# KPNA6 Importin subunit alpha in Felis catus

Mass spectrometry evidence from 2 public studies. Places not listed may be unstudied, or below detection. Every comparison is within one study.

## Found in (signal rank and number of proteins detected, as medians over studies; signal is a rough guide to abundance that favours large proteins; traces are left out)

  skeletal muscle | rank 180 of 2100 (1 study)
  connective tissue | rank 180 of 1800 (1 study)
  oocytes | rank 1300 of 3200 (1 study)